**Gallus gallus FGD3 Uncharacterized protein**

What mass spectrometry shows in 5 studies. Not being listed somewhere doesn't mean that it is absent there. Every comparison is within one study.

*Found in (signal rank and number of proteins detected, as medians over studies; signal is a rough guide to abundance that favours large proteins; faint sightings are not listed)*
bursa of Fabricius (Gallus gallus with Reticuloendotheliosis virus) — rank 1700 of 5600 (1 study)
brain — rank 2200 of 6300 (1 study)
DT40 cells — rank 2400 of 6100 (1 study)
chondrogenic micromass culture — rank 2500 of 5900 (1 study)

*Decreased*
chondrogenic micromass cultures from chicken embryonic limb bud chondroprogenitor cells | day 15 vs day 1 of chondrogenic culture | 1.8× (n=3)
chondrogenic micromass cultures from chicken embryonic limb bud chondroprogenitor cells | day 6 vs day 1 of chondrogenic culture | 1.8× (n=3)

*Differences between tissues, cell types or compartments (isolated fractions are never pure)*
Gallus gallus embryo cells | migrasomes (collagen) vs cell body | 1.7× higher (n=3)
Gallus gallus embryo cells | migrasomes (trypsin) vs cell body | 1.6× higher (n=2)